# Mus musculus Protein phosphatase 1F (Ppm1f)

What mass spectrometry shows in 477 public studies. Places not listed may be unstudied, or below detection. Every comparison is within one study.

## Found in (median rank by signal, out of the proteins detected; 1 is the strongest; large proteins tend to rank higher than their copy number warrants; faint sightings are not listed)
lung endothelial cells — #230 of 900 (1 study)
lens fiber cells — #370 of 2300 (1 study)
bEnd.3 cells — #610 of 5300 (2 studies, 570 to 640)
mini-oocytes — #650 of 6000 (1 study)
liver endothelial cells — #580 of 4100 (1 study)
skeletal muscle endothelial cells — #350 of 810 (1 study)
glomeruli — #1200 of 9700 (1 study)
heart endothelial cells — #360 of 820 (1 study)
glomerular endothelial cells — #890 of 4000 (1 study)
tenocytes — #1200 of 6200 (1 study)
peripheral nerve — #820 of 2900 (1 study)
nucleus pulposus — #1000 of 4300 (1 study)
cardiac endothelial cells — #730 of 2100 (1 study)
midbrain — #1200 of 5100 (1 study)
brain endothelial cells — #940 of 3100 (7 studies, 310 to 1200)
nucleus accumbens — #1300 of 5400 (1 study)
lung — #1400 of 5700 (19 studies, middle half 960 to 1600)
AML cells — #1400 of 5600 (1 study)
liver sinusoidal endothelial cells — #1500 of 6500 (1 study)
hematopoietic progenitor cells — #1500 of 6600 (1 study)
forebrain — #1600 of 7600 (1 study)
lens — #1000 of 3100 (2 studies, 900 to 1200)
kidney glomerulus — #1800 of 8800 (1 study)
gonadal adipose tissue — #1600 of 6400 (1 study)
blood progenitor cells — #1900 of 8300 (1 study)
striatum — #1600 of 5400 (8 studies, middle half 1300 to 2000)
cortical astrocytes — #1700 of 6500 (1 study)
microglia — #1700 of 6000 (9 studies, middle half 1200 to 1800)
sciatic nerve — #1600 of 5500 (6 studies, 1200 to 2200)
γδT17 cells — #1700 of 6100 (1 study)
full-grown oocytes — #1400 of 3800 (2 studies, 1100 to 1700)
podocytes — #1600 of 5500 (2 studies, 910 to 2400)
Hoxb8 progenitor cells — #1600 of 4800 (1 study)
thalamus — #2200 of 8800 (1 study)
cortex — #1800 of 5400 (2 studies, 1500 to 2000)
corpus callosum — #1700 of 5100 (2 studies, 1600 to 1800)
lung neutrophils — #1500 of 4000 (2 studies, 1200 to 1800)
lung fibroblasts — #2000 of 7100 (1 study)
Hoxb8-FL cells — #1300 of 2600 (1 study)
cardiomyocytes — #1900 of 5800 (2 studies, 1700 to 2000)
B16 cells — #1900 of 5600 (1 study)
hypothalamus — #2000 of 6200 (6 studies, 660 to 2800)
cultured microglia — #2100 of 7000 (1 study)
GT1-7 cells — #1600 of 3700 (1 study)
cortico-hippocampal neurons — #1600 of 3800 (1 study)
muscle — #1500 of 3500 (1 study)
medial prefrontal cortex — #1300 of 2400 (1 study)
Hepa 1-6 cells — #2100 of 6100 (2 studies, 2000 to 2100)
cancer-associated fibroblasts — #2000 of 5500 (1 study)
epididymal white adipose tissue — #2000 of 5500 (4 studies, 680 to 3100)
spinal cord — #1500 of 3400 (4 studies, 750 to 2100)
quadriceps muscle — #1900 of 4700 (2 studies, 1600 to 2200)
immortalized bone marrow-derived macrophages — #1900 of 5100 (3 studies, 1200 to 2400)
cerebral cortex — #2200 of 6300 (11 studies, middle half 1800 to 2800)
brain — #2000 of 5400 (35 studies, middle half 1600 to 2500)
spinal cord macrophages — #2500 of 8400 (1 study)
visceral adipose tissue — #2200 of 6300 (2 studies, 2100 to 2300)
LM3 cells — #2100 of 5800 (1 study)
heart left ventricle — #1900 of 4600 (4 studies, 1400 to 2100)
cultured hippocampal neurons — #1800 of 4400 (1 study)
oocytes — #1700 of 3600 (4 studies, 1200 to 3500)
subcutaneous adipose tissue — #2200 of 6200 (2 studies, 2000 to 2400)
BV-2 cells — #2200 of 6200 (3 studies, 1700 to 2600)
CT26 cells — #1300 of 2100 (1 study)
LLC cells — #2100 of 5500 (1 study)
subcutaneous white adipose tissue — #2200 of 6100 (3 studies, 1700 to 2700)
gastruloids — #2000 of 5000 (1 study)
ventral tegmental area — #1600 of 3200 (1 study)
Ba/F3 cells — #2100 of 5300 (2 studies, 1700 to 2500)
late 2-cell embryo — #2100 of 5200 (2 studies, 1800 to 2400)
rectus femoris muscle — #1500 of 2700 (1 study)
hepatocytes — #2600 of 7600 (3 studies, 1100 to 3700)
Pfa1 cells — #1900 of 4100 (1 study)
cardiac outflow tract — #2300 of 6200 (1 study)
brown adipose tissue — #2000 of 4600 (9 studies, middle half 1700 to 2400)
prefrontal cortex — #2200 of 5600 (4 studies, 1600 to 2500)
hippocampus — #2000 of 4500 (33 studies, middle half 1600 to 2400)
CLU177 cells — #1900 of 4100 (1 study)
neocortex — #2100 of 5100 (1 study)
soleus muscle — #2100 of 4800 (5 studies, 1400 to 2400)
glomerulus — #2100 of 5100 (4 studies, 1100 to 2400)
spleen T cells — #1700 of 3300 (1 study)
late 1-cell embryo — #2200 of 5200 (2 studies, 1700 to 2700)
morula — #2000 of 4300 (2 studies, 1900 to 2100)
right atrium — #2200 of 5500 (1 study)
CD4+ T cells — #2400 of 6600 (8 studies, middle half 2000 to 3700)
hippocampal CA pyramidal cell layer — #1900 of 3800 (1 study)
primary neurons — #2900 of 9200 (1 study)
dentate gyrus granule cell layer — #1900 of 3700 (1 study)
skin fibroblasts — #2300 of 5400 (1 study)
spleen — #2500 of 6600 (11 studies, middle half 2100 to 2700)
bone marrow neutrophils — #2000 of 4000 (3 studies, 1900 to 2500)
N9 microglia — #2500 of 6300 (1 study)
natural killer cells — #2100 of 4600 (2 studies, 2000 to 2300)
heart infarct border zone — #1700 of 2900 (1 study)
posterior presomitic mesoderm — #2700 of 7400 (1 study)
muscle-tendon junction — #1900 of 3400 (1 study)
frontal cortex — #2400 of 5400 (2 studies, 2200 to 2500)
heart — #2200 of 4600 (19 studies, middle half 2000 to 2700)
lymph node T cells — #2700 of 7000 (1 study)
anterior presomitic mesoderm — #2800 of 7500 (1 study)
naive CD4+ T cells — #2000 of 3800 (2 studies, 1800 to 2200)
bone marrow — #2800 of 7600 (2 studies, 1700 to 4000)
1-cell embryo — #1600 of 2500 (1 study)
kidney — #2500 of 5900 (15 studies, middle half 2300 to 3300)
bone marrow inflammatory monocytes — #2700 of 6700 (1 study)
thymus — #3000 of 7800 (3 studies, 1800 to 4100)
embryonic cerebral cortex — #2600 of 6200 (2 studies, 2100 to 3200)
lung tumor — #2400 of 5000 (2 studies, 1800 to 3000)
MII oocytes — #2500 of 5200 (2 studies, 2000 to 2900)
Hoxb8-derived neutrophils — #2100 of 3900 (1 study)
astrocytes — #2800 of 6800 (2 studies)
iKras PDAC cells — #2400 of 5100 (1 study)
cytotoxic T cells — #2800 of 6600 (5 studies, 2600 to 3500)
NIH-3T3 cells — #2500 of 5300 (6 studies, 2200 to 3700)
T-cell blasts — #2200 of 4100 (1 study)
preosteoclasts — #2600 of 5600 (1 study)
liver — #2600 of 5500 (57 studies, middle half 2400 to 3100)
immortalized macrophages — #2500 of 4900 (1 study)
activated CD4+ T cells — #2400 of 4600 (2 studies, 2000 to 2800)
CD8+ T cells — #2900 of 6800 (10 studies, middle half 2500 to 3500)
thoracic aorta — #3100 of 7900 (1 study)
gastrocnemius muscle — #2400 of 4700 (2 studies, 2300 to 2600)
right ventricle — #2500 of 5000 (2 studies, 2200 to 2900)
B16-F10 cells — #3100 of 7400 (1 study)
hippocampal neurons — #3100 of 7300 (2 studies, 2500 to 3600)
embryonic fibroblasts — #2900 of 6500 (17 studies, middle half 2300 to 3400)
E0771 cells — #2800 of 6000 (1 study)
left atrium — #2600 of 5300 (2 studies, 2200 to 3000)
Hoxb8-derived macrophages — #2600 of 5100 (2 studies)
dorsal root ganglion — #3400 of 8800 (2 studies, 2500 to 4300)
3T3-L1 adipocytes — #2000 of 3000 (1 study)
pericytes — #2600 of 5000 (1 study)
small cell lung cancer cells — #2800 of 5700 (1 study)
primary myoblasts — #2800 of 6000 (1 study)
neural stem cells — #3000 of 6500 (2 studies, 1900 to 4100)
embryo head — #3200 of 7400 (1 study)
T cells — #2900 of 6100 (3 studies, 2000 to 3500)
IMG microglial cells — #3300 of 7700 (2 studies)
head — #2900 of 5800 (1 study)
pelvis — #2900 of 6100 (1 study)
skeletal muscle — #2300 of 3800 (8 studies, middle half 2100 to 2500)
femur — #3000 of 6200 (1 study)
dentate gyrus — #2300 of 3800 (2 studies, 1400 to 3300)
forearm bone — #3000 of 6400 (1 study)
peritoneal macrophages — #3200 of 6800 (1 study)
somites — #3300 of 7500 (1 study)
Neuro-2a cells — #3300 of 7200 (2 studies, 2000 to 4600)
spinal cord neural stem cells — #2800 of 5400 (1 study)
NSC-34 cells — #3100 of 6300 (1 study)
muscle stem cells — #3200 of 6900 (1 study)
bone marrow-derived macrophages — #3100 of 6400 (4 studies, 2100 to 3600)
retina — #3300 of 7300 (3 studies, 3000 to 3400)
activated B cells — #3400 of 7800 (2 studies, 3300 to 3500)
NCU10K cells — #2300 of 3600 (1 study)
gonadal white adipocytes — #3400 of 7600 (1 study)
neuroblastoma tumor — #3600 of 8200 (2 studies, 3500 to 3600)
ovary — #3300 of 6900 (2 studies, 2100 to 4400)
reprogrammed hepatocytes — #2400 of 3800 (1 study)
retinal progenitor cells — #2700 of 4700 (1 study)
diaphragm — #3100 of 6100 (1 study)
lineage-negative bone marrow cells — #2500 of 4000 (1 study)
pancreatic islets — #3700 of 8400 (3 studies, 3500 to 3900)
bone marrow pro/pre-B cells — #2600 of 4200 (1 study)
adipose tissue — #3200 of 6500 (1 study)
cortical GFP-negative cells — #2700 of 4700 (1 study)
left ventricle — #2800 of 4800 (5 studies, 1400 to 2900)
calvarial osteoblasts — #2800 of 4800 (1 study)
embryonic stem cells — #3000 of 5300 (16 studies, middle half 2500 to 3300)
spinal cord stem cell cultures — #2900 of 4900 (1 study)
lung adenocarcinoma cells — #3100 of 5500 (1 study)
Th17 cells — #2800 of 4600 (2 studies, 2100 to 3500)
leukemia stem cells — #3200 of 6100 (2 studies, 2200 to 4300)
BMA3.1A7 cells — #3100 of 5500 (1 study)
colon — #3600 of 7500 (5 studies, 1400 to 5600)
pancreas — #3600 of 7400 (2 studies)
B cells — #3500 of 6800 (2 studies, 3400 to 3500)
large intestine — #3700 of 7300 (1 study)
naive CD8+ T cells — #3000 of 4700 (2 studies, 2500 to 3400)
C2C12 myotubes — #3200 of 5300 (2 studies, 2000 to 4300)
mIMCD-3 cells — #3100 of 5100 (2 studies, 2900 to 3300)
cerebellum — #3500 of 6300 (6 studies, 2000 to 4400)
embryo — #3300 of 5400 (2 studies, 3100 to 3500)
fibroblasts — #3600 of 6400 (2 studies, 2600 to 4600)
cortical neurons — #3600 of 6200 (4 studies, 3000 to 4500)
hippocampal graft (Homo sapiens with Mus musculus) — #4000 of 7600 (1 study)
marginal zone B cells — #3200 of 4900 (1 study)
splenic marginal zone B cells — #3300 of 4900 (1 study)
pancreatic cancer cells — #3900 of 7100 (1 study)
spermatocytes — #3900 of 7000 (1 study)
RAW264.7 cells — #3500 of 5700 (2 studies, 3400 to 3700)
stomach — #4100 of 7700 (3 studies, 2900 to 4600)
spleen B cells — #3600 of 5900 (2 studies, 3000 to 4300)
spermatogonia — #4000 of 7300 (1 study)
blood myeloid cells — #3700 of 6000 (1 study)
neural retina — #3500 of 5300 (1 study)
pancreatic epithelial cells — #3700 of 5400 (1 study)
ML-1 cells — #4200 of 7000 (1 study)
MutuDC cells — #4100 of 6400 (1 study)
C2C12 cells — #4300 of 7200 (1 study)
J774A.1 cells — #4000 of 5900 (1 study)
pluripotent stem cells — #4400 of 7000 (1 study)
kidney tubules — #4400 of 6600 (1 study)
Th2 cells — #4800 of 7200 (1 study)
mammary xenograft tumor (Homo sapiens with Mus musculus) — #5200 of 8100 (1 study)
intestine — #5600 of 8000 (1 study)

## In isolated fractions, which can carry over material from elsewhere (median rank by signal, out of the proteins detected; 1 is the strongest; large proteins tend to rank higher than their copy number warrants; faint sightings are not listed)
brain microvessels, microvascular fragments — #590 of 9100 (1 study)
lung, nuclear extract — #730 of 7400 (1 study)
hippocampus, cytosol — #970 of 7800 (1 study)
brain endothelial cells, culture medium — #520 of 2000 (1 study)
cerebral cortex, cytosol — #1100 of 8200 (1 study)
small intestinal epithelial cells, cytosol — #1100 of 4900 (1 study)
bone marrow, cytoplasm — #1600 of 7300 (1 study)
mesothelial cells, cytosol — #1300 of 4200 (1 study)
cerebral cortex, synaptosomes — #1900 of 8100 (1 study)
hippocampus, synaptosomes — #2300 of 8100 (1 study)

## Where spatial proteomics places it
cytosol — liver, tibialis anterior muscle
cytoplasm — liver

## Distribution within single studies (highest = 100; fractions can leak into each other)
glomerular endothelial cells 100, podocytes 13, mesangial cells 8
late 1-cell embryo 100, 4-cell embryo 88, late 2-cell embryo 87, 8-cell embryo 79, down to blastocyst 34
microglia 100, cultured microglia 71, BV-2 cells 45
brain 100, liver 58, kidney 44
lung 100, brain 56, gonadal adipose tissue 48, subcutaneous white adipose tissue 44, down to kidney 15
sciatic nerve 100, dorsal spinal cord 55, dorsal root ganglion 46, paw skin 12
fractions of neural stem cells: cytosol 100, whole 45, nucleus 17
tectum 100, striatum 84, septum 76, hippocampus 66, down to cerebellum 44

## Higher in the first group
brain of C57BL/6J mice; 4 weeks vs 1 week of age: 2.3× (n=9)
mouse embryonic fibroblasts and early iPSC colonies during reprogramming with Yamanaka factors; day 3 vs day 0 of reprogramming, CYLD-deficient: 1.6× (n=3)
immortalized mouse embryonic fibroblasts; Clpp knockout plus Lonp1 knockdown vs control: 1.5× (n=3)
mouse E14Tg2a embryonic stem cells; 2iL to serum/LIF for 1 day vs 2iL: 1.5× (n=3)
immortalized adult-derived mouse microglial (IMG) cells; LPS (24 h) vs untreated, in wild type cells: 1.7× (n=3)
immortalized adult-derived mouse microglial (IMG) cells; LPS (24 h) vs untreated, in Kdm5b knockout cells: 1.7× (n=3)
whole lenses of postnatal day 1 C57BL/6J mice vs whole lenses of embryonic day 15.5 C57BL/6J mice; postnatal day 1 vs embryonic day 15.5, wild type: 1.3× (n=3)
cytoplasmic fraction of livers from 3-month-old C57BL/6 mice; hepatocyte-specific Atg7 knockout vs control: 1.6×
cytoplasmic fraction of livers from 3-month-old C57BL/6 mice; hepatocyte Atg7 knockout with p62 S351A vs control: 1.5×
mouse macrophages in culture; Neisseria OMVs (50 µg/mL, 24 h) vs PBS: 1.5× (n=3)
oocyte-like cells (mini-oocytes) induced in culture from mouse embryonic stem cells vs fully grown oocytes collected from ovaries of mice; 4F mini-oocytes (day 21) vs in vivo fully grown oocytes: 2× (n=3)
mouse NIH-3T3 fibroblasts; valinomycin vs vehicle: quantified only in Valinomycin (n=3)
mouse NIH-3T3 fibroblasts; valinomycin with oleic acid vs valinomycin alone: 4.2× (n=3)
oocytes isolated from mouse ovaries; postnatal day 5 vs day 2: 2.2× (n=6)
pancreatic islets of female mice; beta-cell Vps41 knockout vs floxed control: 1.7× (n=3)
primary hepatocytes isolated from liver of adult male C57BL/6NTac mice and 2D-cultured vs liver of adult male C57BL/6NTac mice; 24 h 2D culture of primary hepatocytes vs whole liver: 2.1× (n=8)
right atrium of male C57BL/6J mice; old (20 months) vs young (3 months): 1.6× (n=5)

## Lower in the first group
epididymal visceral white adipose tissue of mice; 4 weeks high-fat diet then 4 weeks chow vs 8 weeks regular chow: 1.8× (n=5)
intestinal epithelial cells isolated from the colon of mice; wild-type Citrobacter rodentium infection vs uninfected: 1.9× (n=2)
whole lenses of postnatal day 1 C57BL/6J mice; K6W-Ub transgenic vs wild type, at postnatal day 1: 1.3× (n=3)
lung tissue of mice; bleomycin vs saline, in Vcan heterozygous mice: 2× (n=3)

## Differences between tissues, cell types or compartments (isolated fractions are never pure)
extracellular vesicles from mouse 4T1 breast cancer cells; MoVes vs large EVs: 3.3× lower (n=3)
Mus musculus; isolated brain endothelial cells vs full brain tissue: 2.6× higher (n=4)
Mus musculus; kidney vs brain: 1.5× lower (n=2)
Mus musculus; kidney vs brain: 2.3× lower (n=2)
Mus musculus; liver vs brain: 1.7× lower (n=2)
Mus musculus nuclear extract; lung vs liver, ZT7: 3.5× higher (n=3)
Mus musculus nuclear extract; lung vs liver, ZT10: 2.1× higher (n=3)
Mus musculus; mesangial cells vs endothelial cells: 12× lower (n=5)
mouse neural stem cells; nucleus vs whole cell input: 2.7× lower (n=4)
mouse neural stem cells; nucleus vs cytosol: 5.9× lower (n=4)
Mus musculus; pDC vs cDC1: 2.5× higher (n=4)
Mus musculus; podocytes vs endothelial cells: 6.7× lower (n=5)
Mus musculus T-cell blasts; exosomes vs parental cell lysate: 11× lower (n=3)